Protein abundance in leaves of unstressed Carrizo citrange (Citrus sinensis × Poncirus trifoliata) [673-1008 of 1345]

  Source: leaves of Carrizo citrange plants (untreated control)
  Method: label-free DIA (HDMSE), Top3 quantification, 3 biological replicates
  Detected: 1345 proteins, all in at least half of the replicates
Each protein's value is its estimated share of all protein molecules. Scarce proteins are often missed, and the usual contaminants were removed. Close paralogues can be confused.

rank	id	protein_name	amount (%)	seen_in
673	XP_006483187.1	40S ribosomal protein S9-2	0.031	2/3
674	XP_006480833.1	Expansin-a4	0.031	3/3
675	XP_006489479.1	2-methyl-6-phytyl-1,4-hydroquinone methyltransferase, chloroplastic-like	0.031	3/3
676	XP_006475338.1	Thiosulfate/3-mercaptopyruvate sulfurtransferase 1, mitochondrial isoform x1	0.031	3/3
677	XP_006464623.1	probable pectinesterase/pectinesterase inhibitor 51	0.031	3/3
678	XP_006475648.1	Peroxisomal fatty acid beta-oxidation multifunctional protein aim1	0.031	3/3
679	XP_006480466.1	Calreticulin-3-like isoform x1	0.031	3/3
680	XP_006484434.1	Serine/threonine-protein phosphatase 2a 65 kda regulatory subunit a beta isoform	0.031	3/3
681	XP_006490958.1	synaptotagmin-5	0.031	3/3
682	XP_006473868.1	Pyrophosphate--fructose 6-phosphate 1-phosphotransferase subunit alpha	0.03	3/3
683	XP_006489724.1	Uncharacterized protein loc102630000	0.03	3/3
684	XP_006478407.1	2-oxoglutarate dehydrogenase, mitochondrial-like	0.03	3/3
685	XP_006470102.1	60s ribosomal protein l7a-1	0.03	3/3
686	XP_006472322.1	Serine carboxypeptidase-like 7 isoform x6	0.03	3/3
687	XP_006477040.1	ATP synthase subunit delta', mitochondrial	0.03	3/3
688	XP_006468711.1	Universal stress protein a-like protein	0.03	3/3
689	XP_006470416.1	4-diphosphocytidyl-2-c-methyl-d-erythritol kinase, chloroplastic	0.03	3/3
690	XP_006464764.1	Non-functional nadph-dependent codeinone reductase 2-like	0.03	3/3
691	XP_024958521.1	Bifunctional bis(5'-adenosyl)-triphosphatase/adenylylsulfatase fhit-like	0.03	3/3
692	XP_006491639.1	Photosystem ii repair protein psb27-h1, chloroplastic	0.03	3/3
693	XP_006465900.1	Aldehyde dehydrogenase family 7 member b4	0.03	3/3
694	XP_006479993.1	60S ribosomal protein L18-2	0.03	3/3
695	XP_006473732.1	Glutathione s-transferase-like	0.03	3/3
696	XP_006484753.1	Upstream activation factor subunit uaf30	0.029	3/3
697	XP_006485663.1	Ubp1-associated protein 2c	0.029	3/3
698	XP_006484415.1	Allene oxide cyclase, chloroplastic	0.029	3/3
699	XP_006484802.1	Probable glucan endo-1,3-beta-glucosidase a6	0.029	3/3
700	XP_006485805.1	40s ribosomal protein s7	0.029	3/3
701	XP_006474715.1	Protein strictosidine synthase-like 4-like	0.029	3/3
702	XP_006488467.1	Alpha-glucan phosphorylase 2, cytosolic	0.029	3/3
703	XP_006488488.1	50S ribosomal protein L4, chloroplastic	0.029	3/3
704	XP_006467879.1	Quinone oxidoreductase pig3	0.029	3/3
705	XP_006491749.1	Acetylornithine deacetylase	0.029	3/3
706	XP_006469689.1	50s ribosomal protein l6, chloroplastic	0.029	3/3
707	XP_006493666.2	Dna damage-repair/toleration protein drt100-like	0.029	3/3
708	XP_006464570.1	Probable mannitol dehydrogenase	0.029	3/3
709	XP_006464474.1	Malate dehydrogenase, cytoplasmic-like isoform x1	0.029	3/3
710	XP_006479153.1	Protein src1-like	0.029	3/3
711	XP_006468602.1	Plasma membrane-associated cation-binding protein 1	0.029	3/3
712	XP_006472097.1	26s proteasome regulatory subunit 6a homolog	0.029	3/3
713	XP_006466502.1	Subtilisin-like protease sbt1.7	0.029	3/3
714	XP_006479203.1	Chloroplast envelope quinone oxidoreductase homolog	0.029	3/3
715	XP_006480299.1	S-adenosylmethionine synthase 2	0.029	3/3
716	XP_006494804.1	peroxidase A2-like	0.028	3/3
717	XP_006486923.1	ATP-dependent Clp protease proteolytic subunit-related protein 1, chloroplastic	0.028	3/3
718	XP_006486066.1	Actin-depolymerizing factor 2	0.028	3/3
719	XP_006465434.1	D-glycerate 3-kinase, chloroplastic	0.028	3/3
720	XP_006484932.1	Prohibitin-1, mitochondrial-like	0.028	3/3
721	XP_006475290.1	50S ribosomal protein L24, chloroplastic	0.028	3/3
722	XP_006473559.1	26s proteasome regulatory subunit s10b homolog b	0.028	3/3
723	XP_006482343.1	6-phosphogluconate dehydrogenase, decarboxylating 3-like	0.028	3/3
724	XP_006483452.1	class V chitinase-like	0.028	3/3
725	XP_006479149.1	5-methyltetrahydropteroyltriglutamate--homocysteine methyltransferase 1-like	0.028	3/3
726	XP_006473782.1	1,4-alpha-glucan-branching enzyme 1, chloroplastic/amyloplastic-like isoform X5	0.028	3/3
727	XP_006481653.1	40s ribosomal protein s5-like	0.028	3/3
728	XP_006481614.1	33 kda ribonucleoprotein, chloroplastic	0.028	3/3
729	XP_015389627.1	LOW QUALITY PROTEIN, uncharacterized protein LOC102610230	0.027	3/3
730	XP_006492895.1	Rhodanese-like domain-containing protein 9, chloroplastic	0.027	3/3
731	XP_006474161.1	Probable xyloglucan endotransglucosylase/hydrolase protein 23	0.027	3/3
732	XP_006477263.1	Fam10 family protein at4g22670	0.027	3/3
733	XP_006477853.1	Gamma-glutamyl hydrolase 2-like	0.027	3/3
734	XP_006484731.1	Probable glutathione s-transferase	0.027	3/3
735	XP_006477860.1	21 kda seed protein-like isoform x2	0.027	3/3
736	XP_006490615.1	Probable nadh dehydrogenase ubiquinone 1 alpha subcomplex subunit 5, mitochondrial	0.027	3/3
737	XP_006475777.1	26S proteasome regulatory subunit 8 homolog A	0.027	3/3
738	XP_006487035.1	Polyadenylate-binding protein 2-like	0.027	3/3
739	XP_006480440.1	Thioredoxin f-type, chloroplastic-like	0.027	3/3
740	XP_006465389.2	Cytochrome c1-2, heme protein, mitochondrial-like	0.027	3/3
741	XP_006483753.1	Pyruvate dehydrogenase e1 component subunit alpha, mitochondrial	0.027	3/3
742	XP_006476503.1	40s ribosomal protein s10-1 isoform x1	0.027	3/3
743	THI1	Thiamine thiazole synthase, chloroplastic	0.027	3/3
744	XP_006465618.1	Hydroxyphenylpyruvate reductase	0.027	3/3
745	XP_006469975.1	glucose-6-phosphate 1-dehydrogenase, cytoplasmic isoform	0.027	3/3
746	XP_006474770.1	ubiquitin-conjugating enzyme E2-17 kDa isoform X2	0.027	3/3
747	XP_006467757.1	dormancy-associated protein 1 isoform X1	0.027	3/3
748	XP_006487042.1	40s ribosomal protein s16	0.027	3/3
749	XP_015382558.1	Universal stress protein phos32, partial	0.026	3/3
750	XP_006469273.1	Probable small nuclear ribonucleoprotein sm d2 isoform x2	0.026	3/3
751	XP_024952267.1	Skp1-like protein 1b	0.026	3/3
752	XP_006488339.1	Expansin-a4	0.026	3/3
753	XP_006482055.1	Tubulin beta-5 chain	0.026	3/3
754	XP_024952535.1	Dna damage-repair/toleration protein drt102	0.026	3/3
755	XP_006476999.1	Adenylate kinase 4	0.026	3/3
756	XP_006483510.1	aspartyl protease family protein At5g10770-like	0.026	3/3
757	XP_006465892.1	Proteasome subunit alpha type-6	0.026	3/3
758	XP_006484108.1	Non-specific lipid transfer protein gpi-anchored 1	0.026	3/3
759	XP_006471373.1	60s acidic ribosomal protein p2a-like	0.026	3/3
760	XP_006493620.1	Protein dj-1 homolog b-like	0.026	3/3
761	XP_015384315.1	alcohol dehydrogenase-like 7 isoform X2	0.026	3/3
762	XP_006490093.1	21 kda protein-like	0.026	3/3
763	XP_006487080.1	Probable carboxylesterase 12	0.026	3/3
764	XP_006492677.1	Peroxidase 15-like	0.026	3/3
765	XP_006479363.1	Protein tic 62, chloroplastic-like isoform x1	0.026	3/3
766	XP_006492369.1	Long chain acyl-coa synthetase 1	0.026	3/3
767	XP_006489371.1	Primary amine oxidase 2-like	0.026	3/3
768	XP_006492624.1	14-3-3 protein 6	0.026	3/3
769	XP_006485926.1	Atp synthase subunit d, mitochondrial	0.026	3/3
770	XP_006486806.1	Proline iminopeptidase	0.026	3/3
771	XP_006481986.1	Magnesium-protoporphyrin ix monomethyl ester oxidative cyclase, chloroplastic	0.026	3/3
772	XP_006477305.1	Atp-dependent clp protease proteolytic subunit-related protein 2, chloroplastic	0.026	3/3
773	XP_006475035.1	Aspartic proteinase a1	0.026	3/3
774	XP_006474142.1	Xylose isomerase	0.025	3/3
775	XP_006485587.1	Serine carboxypeptidase-like	0.025	3/3
776	XP_006473665.1	Tubulin beta-6 chain	0.025	3/3
777	XP_006484096.1	Ref/srpp-like protein at1g67360	0.025	3/3
778	XP_006492318.1	Probable beta-d-xylosidase 2 isoform x1	0.025	3/3
779	NP_001275846.1	Putative thermostable pectinesterase	0.025	3/3
780	XP_006465621.1	30S ribosomal protein S17, chloroplastic	0.025	3/3
781	XP_006488840.1	ATP-citrate synthase beta chain protein 2	0.025	3/3
782	XP_006492822.1	60S ribosomal protein L21-2	0.025	3/3
783	XP_006470848.1	cyanate hydratase-like isoform X1	0.025	3/3
784	XP_006478099.1	Nadh dehydrogenase ubiquinone iron-sulfur protein 1, mitochondrial	0.025	3/3
785	XP_006464262.1	Bifunctional aspartate aminotransferase and glutamate/aspartate-prephenate aminotransferase isoform x2	0.025	3/3
786	XP_006486447.1	7-deoxyloganetic acid glucosyltransferase	0.025	3/3
787	XP_006468322.1	Obg-like atpase 1 isoform x1	0.025	3/3
788	XP_006464440.1	peptidyl-prolyl cis-trans isomerase FKBP20-2, chloroplastic isoform X1	0.025	3/3
789	XP_006495438.3	cysteine proteinase inhibitor 6-like, partial	0.025	3/3
790	XP_006478513.1	Methylenetetrahydrofolate reductase 2-like	0.025	3/3
791	XP_006476374.1	Udp-glucose 4-epimerase gepi48-like	0.025	3/3
792	XP_006487337.1	probable cysteine protease RD19B	0.025	3/3
793	XP_006476776.1	1-deoxy-D-xylulose 5-phosphate reductoisomerase, chloroplastic	0.025	3/3
794	XP_006467837.1	Uncharacterized protein loc102612712	0.024	3/3
795	XP_006483351.1	Dead-box atp-dependent rna helicase 56	0.024	3/3
796	XP_006491902.1	40s ribosomal protein s26-3-like	0.024	3/3
797	XP_006473356.1	26s proteasome non-atpase regulatory subunit 14 homolog	0.024	3/3
798	XP_006484607.1	V-type proton atpase subunit h	0.024	3/3
799	XP_006480003.1	Sucrose synthase 2	0.024	3/3
800	XP_006475839.1	embryo-specific protein ATS3A isoform X2	0.024	2/3
801	XP_006482893.1	Thylakoid lumenal 19 kda protein, chloroplastic	0.024	3/3
802	XP_006467323.1	Inositol-phosphate phosphatase	0.024	3/3
803	XP_006465995.1	Eukaryotic initiation factor 4a-8 isoform x1	0.024	3/3
804	XP_006482137.1	Probable fructokinase-6, chloroplastic	0.024	3/3
805	XP_006493708.1	Glutathione reductase, cytosolic	0.024	3/3
806	XP_006467022.1	Aconitate hydratase 1	0.024	3/3
807	XP_006469742.1	60s ribosomal protein l8	0.024	3/3
808	XP_006488280.1	Actin-depolymerizing factor 1 isoform x2	0.024	3/3
809	XP_024953414.1	lysosomal Pro-X carboxypeptidase	0.024	3/3
810	XP_006476681.1	Betaine aldehyde dehydrogenase 1, chloroplastic	0.024	3/3
811	XP_006477434.1	thaumatin-like protein	0.023	3/3
812	XP_015388541.1	Auxin-induced protein pcnt115-like isoform x1	0.023	3/3
813	XP_006480240.1	3-isopropylmalate dehydratase large subunit, chloroplastic	0.023	3/3
814	XP_015388282.1	Endochitinase-like	0.023	3/3
815	XP_006481067.1	Erbb-3 binding protein 1	0.023	3/3
816	XP_006475456.1	WD-40 repeat-containing protein MSI4	0.023	3/3
817	NP_001275834.1	Chitinase chi1 precursor	0.023	3/3
818	XP_006490370.1	Membrane steroid-binding protein 2	0.023	3/3
819	XP_006473525.1	Isoflavone reductase homolog tp7-like	0.023	3/3
820	XP_006480355.1	aspartic proteinase-like	0.023	3/3
821	XP_015389052.1	Peroxisomal fatty acid beta-oxidation multifunctional protein mfp2	0.023	3/3
822	XP_006477111.1	Gtp-binding protein yptm2	0.023	3/3
823	XP_006476962.1	Gdsl esterase/lipase at3g48460	0.023	3/3
824	XP_006468478.1	Alpha-glucosidase	0.023	3/3
825	XP_006493207.1	Non-functional nadph-dependent codeinone reductase 2-like	0.023	3/3
826	XP_006476449.1	6-phosphogluconate dehydrogenase, decarboxylating 1, chloroplastic isoform x2	0.023	3/3
827	XP_006478910.1	probable NADH dehydrogenase ubiquinone 1 alpha subcomplex subunit 12	0.023	3/3
828	XP_024957972.1	probable pectate lyase 1 isoform X2	0.023	3/3
829	XP_006478137.1	50s ribosomal protein l13, chloroplastic isoform x1	0.023	3/3
830	XP_006464381.1	10 kda chaperonin 2, chloroplastic	0.023	3/3
831	XP_006476389.1	Long chain acyl-coa synthetase 4	0.023	3/3
832	XP_006472289.2	Adenine phosphoribosyltransferase 1-like isoform x1	0.022	3/3
833	NP_001275804.1	putative eukaryotic translation initiation factor 1	0.022	3/3
834	XP_006468780.1	Fructose-bisphosphate aldolase 3, chloroplastic	0.022	3/3
835	XP_006468333.1	Tubulin beta chain	0.022	3/3
836	XP_006486023.1	Beta-hexosaminidase 1 isoform x1	0.022	3/3
837	XP_006473164.1	uncharacterized oxidoreductase At4g09670	0.022	3/3
838	XP_006492249.1	Citrate synthase, glyoxysomal	0.022	3/3
839	XP_006480359.1	40s ribosomal protein s3a	0.022	3/3
840	XP_024952584.1	Serine/arginine-rich splicing factor sr30-like isoform x2	0.022	3/3
841	XP_006483999.1	T-complex protein 1 subunit epsilon	0.022	3/3
842	XP_006479484.1	Methylesterase 17-like	0.022	3/3
843	XP_006477094.1	Expansin-like b1	0.022	3/3
844	XP_024957434.1	Ubiquitin-conjugating enzyme 13 isoform x1	0.022	3/3
845	XP_024949455.1	Succinate-semialdehyde dehydrogenase, mitochondrial isoform x3	0.022	3/3
846	XP_015382773.2	Low quality protein, mitochondrial phosphate carrier protein 3, mitochondrial	0.022	3/3
847	XP_006485514.1	Abc transporter i family member 6, chloroplastic	0.022	3/3
848	rps15	Small ribosomal subunit protein uS15c	0.022	3/3
849	XP_006481924.1	Peptidyl-prolyl cis-trans isomerase fkbp16-4, chloroplastic	0.022	3/3
850	XP_006480977.1	26S proteasome non-ATPase regulatory subunit 7 homolog A	0.022	3/3
851	XP_006483634.1	Proteasome subunit beta type-6	0.022	3/3
852	XP_006466663.1	Salicylic acid-binding protein 2-like	0.022	3/3
853	XP_006479776.1	Elongation factor tu, mitochondrial	0.022	3/3
854	XP_006486357.1	Probable aquaporin pip1-2	0.022	3/3
855	XP_006492199.1	copper transport protein ATX1	0.021	2/3
856	XP_024954455.1	Serine/arginine-rich-splicing factor sr34 isoform x3	0.021	3/3
857	XP_006474470.1	Omega-amidase, chloroplastic	0.021	3/3
858	XP_006470954.1	Ras-related protein raba2a	0.021	3/3
859	XP_006481490.1	Adenosine kinase 2	0.021	3/3
860	XP_006483964.1	probable alpha-galactosidase B	0.021	3/3
861	XP_015385887.1	2-alkenal reductase (nadp(+)-dependent)-like	0.021	3/3
862	XP_006470434.1	Protein argonaute 4-like	0.021	3/3
863	XP_006492256.1	uncharacterized protein LOC102631122	0.021	3/3
864	XP_006486101.1	Actin	0.021	3/3
865	XP_006465616.1	protein disulfide isomerase-like 1-6	0.021	2/3
866	XP_006482106.1	Tho complex subunit 4d isoform x1	0.021	3/3
867	XP_006488820.1	Galactokinase	0.021	3/3
868	XP_006476497.1	2-c-methyl-d-erythritol 2,4-cyclodiphosphate synthase, chloroplastic	0.021	3/3
869	XP_006466815.1	putative glucose-6-phosphate 1-epimerase	0.021	2/3
870	XP_024958392.1	Sorbitol dehydrogenase isoform x2	0.021	3/3
871	XP_006472918.1	alcohol dehydrogenase	0.021	3/3
872	XP_006467009.1	Aspartyl protease family protein 1	0.021	3/3
873	XP_006487774.1	Flowering locus k homology domain isoform x1	0.021	3/3
874	XP_006482729.1	Udp-glucose 6-dehydrogenase 1	0.02	3/3
875	XP_006473741.2	Prolyl endopeptidase-like	0.02	3/3
876	XP_006476540.1	Puromycin-sensitive aminopeptidase isoform x2	0.02	3/3
877	XP_006478801.1	Peptidyl-prolyl cis-trans isomerase fkbp16-3, chloroplastic	0.02	3/3
878	XP_006485662.1	60s ribosomal protein l13-1	0.02	3/3
879	XP_006471524.1	Plastid lipid-associated protein 3, chloroplastic isoform x1	0.02	3/3
880	XP_006473192.1	50s ribosomal protein l21, chloroplastic	0.02	3/3
881	XP_006481398.1	Tubulin beta chain	0.02	3/3
882	XP_006469036.1	protein trichome birefringence-like 39	0.02	3/3
883	XP_006487053.1	Pi-plc x domain-containing protein at5g67130-like	0.02	3/3
884	XP_006467612.1	Uncharacterized protein loc102627312	0.02	3/3
885	XP_006487431.1	Probable amidase at4g34880	0.02	3/3
886	XP_006478057.1	protein BOBBER 1	0.02	3/3
887	XP_006492431.1	Protoporphyrinogen oxidase 1, chloroplastic	0.02	3/3
888	XP_006485437.2	Uncharacterized protein loc102616321	0.02	3/3
889	XP_006493724.1	isocitrate dehydrogenase NADP	0.02	3/3
890	XP_006475531.1	12-oxophytodienoate reductase 3	0.02	3/3
891	XP_006488972.1	Ketol-acid reductoisomerase, chloroplastic	0.02	3/3
892	XP_006489441.1	40s ribosomal protein s3a	0.02	3/3
893	XP_006478488.2	Uncharacterized protein loc102624690	0.02	3/3
894	XP_006490701.1	non-functional NADPH-dependent codeinone reductase 2-like	0.02	3/3
895	XP_006466354.1	40s ribosomal protein s3-3	0.02	3/3
896	XP_006486586.1	Aminoacylase-1 isoform x2	0.02	3/3
897	XP_006482555.1	Aldose 1-epimerase-like	0.02	3/3
898	XP_006474385.1	pyrophosphate-energized vacuolar membrane proton pump	0.02	3/3
899	XP_006473498.1	uncharacterized protein LOC102608992	0.02	3/3
900	XP_024953205.1	3-hydroxyisobutyryl-coa hydrolase-like protein 3, mitochondrial isoform x3	0.02	3/3
901	XP_006488813.1	cell wall / vacuolar inhibitor of fructosidase 1-like	0.02	3/3
902	XP_015387465.1	Probable nucleoredoxin 1 isoform x2	0.02	3/3
903	XP_006468808.1	Alpha-l-fucosidase 1-like	0.02	3/3
904	XP_006472445.1	Uncharacterized protein loc102615118	0.02	3/3
905	XP_006489207.1	Uncharacterized protein at4g15545 isoform x2	0.019	3/3
906	XP_006491910.1	uncharacterized protein LOC102614509	0.019	3/3
907	XP_006486670.1	Heterodimeric geranylgeranyl pyrophosphate synthase small subunit, chloroplastic	0.019	3/3
908	XP_006486214.1	Peroxidase 4-like	0.019	3/3
909	XP_006468893.1	alpha-mannosidase At3g26720-like	0.019	3/3
910	XP_006485743.1	Enolase 1, chloroplastic	0.019	3/3
911	XP_006476605.1	60S ribosomal protein L34	0.019	3/3
912	XP_006478916.1	Anthranilate n-methyltransferase-like isoform x2	0.019	3/3
913	XP_006466659.1	Salicylic acid-binding protein 2-like	0.019	3/3
914	XP_006464258.1	Inositol-3-phosphate synthase	0.019	3/3
915	XP_006486334.1	clathrin light chain 2	0.019	3/3
916	XP_006484548.1	Glutamine synthetase nodule isozyme	0.019	3/3
917	XP_006492860.1	Probable plastid-lipid-associated protein 13, chloroplastic isoform x1	0.019	3/3
918	XP_006482104.1	Protein tic 40, chloroplastic	0.019	3/3
919	XP_006471013.1	ferredoxin, leaf L-A-like	0.019	3/3
920	XP_006466732.1	Probable xaa-pro aminopeptidase p isoform x1	0.019	3/3
921	XP_006476346.1	26S proteasome non-ATPase regulatory subunit 8 homolog A-like	0.019	3/3
922	XP_015385108.1	NADH dehydrogenase ubiquinone iron-sulfur protein 7, mitochondrial isoform X1	0.019	3/3
923	XP_006483150.1	extracellular ribonuclease LE-like	0.018	3/3
924	XP_006492321.1	Gtp-binding protein sar1a-like	0.018	3/3
925	XP_006487078.1	Probable carboxylesterase 12	0.018	3/3
926	XP_006487082.1	Low quality protein, presequence protease 2, chloroplastic/mitochondrial	0.018	3/3
927	XP_024950898.1	Protein transport protein sec13 homolog b-like	0.018	3/3
928	XP_006489386.1	40s ribosomal protein s18	0.018	3/3
929	XP_006472713.1	30S ribosomal protein S13, chloroplastic	0.018	3/3
930	XP_006475349.1	Acid phosphatase 1-like	0.018	3/3
931	XP_006471733.1	40s ribosomal protein s24-1	0.018	3/3
932	XP_006477255.1	Hsp70-hsp90 organizing protein 3-like	0.018	3/3
933	XP_006486265.1	Eukaryotic translation initiation factor 2 subunit alpha homolog	0.018	3/3
934	XP_006474026.1	Translation initiation factor if3-4, chloroplastic	0.018	3/3
935	XP_006486808.1	Ll-diaminopimelate aminotransferase, chloroplastic	0.018	3/3
936	XP_006466980.1	proteasome subunit alpha type-7	0.018	3/3
937	XP_006486753.1	proteasome subunit alpha type-7	0.018	3/3
938	XP_006465340.1	Phospholipase d alpha isoform x1	0.018	3/3
939	XP_006492623.1	uncharacterized protein LOC102623523	0.018	3/3
940	XP_006480766.1	Probable mediator of rna polymerase ii transcription subunit 37e	0.018	3/3
941	XP_006487152.1	Glucan endo-1,3-beta-glucosidase 7	0.018	3/3
942	XP_006486316.1	Phosphoinositide phospholipase c 2-like	0.018	3/3
943	XP_006474276.1	26s proteasome non-atpase regulatory subunit 11 homolog	0.018	3/3
944	XP_006491741.1	Mitochondrial carnitine/acylcarnitine carrier-like protein	0.018	3/3
945	XP_015389806.1	Glucan endo-1,3-beta-glucosidase-like	0.018	3/3
946	XP_006469729.1	cysteine-rich repeat secretory protein 38	0.018	3/3
947	XP_006465764.1	NADH dehydrogenase ubiquinone 1 alpha subcomplex subunit 6	0.018	3/3
948	XP_006467495.1	3-oxoacyl-acyl-carrier-protein synthase i, chloroplastic	0.018	3/3
949	XP_006466100.1	IAA-amino acid hydrolase ILR1-like 4	0.018	3/3
950	XP_006492279.1	Non-specific lipid-transfer protein 4	0.018	3/3
951	XP_024950356.1	copper transport protein ATX1-like	0.018	3/3
952	XP_006482689.1	Chaperone protein clpb3, chloroplastic isoform x1	0.018	3/3
953	XP_006483133.1	Expansin-a1-like	0.018	3/3
954	XP_006486757.1	subtilisin-like protease SBT1.6	0.018	3/3
955	XP_006477944.1	60s ribosomal protein l18a isoform x2	0.018	3/3
956	XP_006479603.1	Tryptophan synthase alpha chain-like	0.018	3/3
957	XP_006467004.1	uncharacterized protein LOC102610823	0.017	3/3
958	XP_006467679.1	magnesium-chelatase subunit ChlI, chloroplastic	0.017	3/3
959	XP_006480804.1	Actin	0.017	3/3
960	XP_006483525.1	probable steroid-binding protein 3	0.017	3/3
961	XP_006472972.1	Multicystatin-like, partial	0.017	3/3
962	YP_740518.1	Ribosomal protein l23 (chloroplast)	0.017	3/3
963	XP_006471454.1	Plastidal glycolate/glycerate translocator 1, chloroplastic-like	0.017	3/3
964	XP_006473576.1	Cysteine proteinase cot44 isoform x2	0.017	3/3
965	XP_006471323.1	Cysteine proteinase inhibitor 12	0.017	3/3
966	XP_006479343.1	Luminal-binding protein 5-like	0.017	3/3
967	XP_006466404.1	cysteine desulfurase, mitochondrial	0.017	3/3
968	XP_006482135.1	Protein c2-domain aba-related 4-like isoform x2	0.017	3/3
969	XP_006492841.1	Activator of 90 kda heat shock protein atpase homolog	0.017	3/3
970	XP_006493737.1	Metacaspase-4	0.017	3/3
971	XP_006489520.1	40s ribosomal protein s15-4	0.017	3/3
972	XP_006466127.1	Nascent polypeptide-associated complex subunit beta	0.017	3/3
973	XP_006473369.1	serine carboxypeptidase II-3-like isoform X1	0.017	3/3
974	XP_006491053.1	Phosphomannomutase	0.017	3/3
975	XP_006469942.1	succinate dehydrogenase ubiquinone iron-sulfur subunit 2, mitochondrial	0.017	3/3
976	XP_006487727.1	rubisco accumulation factor 1.1, chloroplastic	0.017	3/3
977	XP_006490092.1	21 kda protein-like	0.017	3/3
978	XP_006488578.1	40s ribosomal protein s4-3 isoform x2	0.017	3/3
979	XP_006477274.1	Probable calcium-binding protein cml13	0.017	3/3
980	XP_006469826.1	Protein thylakoid formation1, chloroplastic	0.017	3/3
981	XP_006470436.1	L-ascorbate oxidase-like	0.017	3/3
982	XP_006475667.1	Uncharacterized protein loc102629174	0.017	3/3
983	XP_006482038.2	Psbp domain-containing protein 6, chloroplastic	0.016	3/3
984	XP_006482634.1	Uncharacterized protein at5g39570	0.016	3/3
985	XP_006484818.2	60s ribosomal protein l32-1	0.016	3/3
986	XP_006481379.1	anthocyanidin 3-O-glucosyltransferase 2-like	0.016	3/3
987	XP_006467368.1	Pyrophosphate--fructose 6-phosphate 1-phosphotransferase subunit beta	0.016	3/3
988	XP_006475009.1	glucan endo-1,3-beta-glucosidase 12	0.016	3/3
989	XP_006493198.1	60s acidic ribosomal protein p1 isoform x2	0.016	3/3
990	XP_006488095.1	Aquaporin pip2-1	0.016	3/3
991	XP_006481778.1	Cytochrome b-c1 complex subunit 9	0.016	3/3
992	XP_006487732.1	Peptidyl-prolyl cis-trans isomerase cyp19-3	0.016	3/3
993	XP_006490614.1	protein SGT1 homolog B	0.016	3/3
994	XP_006480159.1	Glutaredoxin-c5, chloroplastic-like isoform x2	0.016	3/3
995	XP_006480149.1	Probable n-acetyl-gamma-glutamyl-phosphate reductase, chloroplastic	0.016	3/3
996	XP_006491337.1	Cytochrome b5	0.016	3/3
997	XP_024958003.1	beta-glucosidase 11-like isoform X4	0.016	3/3
998	XP_006493937.1	electron transfer flavoprotein subunit alpha, mitochondrial isoform X2	0.016	3/3
999	XP_006486087.1	Heat shock cognate 70 kda protein	0.016	3/3
1000	XP_006470203.1	ras-related protein RABB1b isoform X2	0.016	3/3
1001	XP_006473259.1	MFP1 attachment factor 1-like	0.016	3/3
1002	XP_006489018.1	Probable polygalacturonase	0.016	3/3
1003	XP_006467833.1	Clathrin light chain 1-like	0.016	3/3
1004	XP_006465326.1	Methyl-cpg-binding domain-containing protein 11	0.016	3/3
1005	XP_006467483.1	40s ribosomal protein s14-3-like	0.016	3/3
1006	XP_006472325.1	lecithin-cholesterol acyltransferase-like 1	0.016	3/3
1007	XP_024950966.1	T-complex protein 1 subunit eta isoform x2	0.016	3/3
1008	XP_006493944.1	Tryptophan synthase beta chain 1	0.016	3/3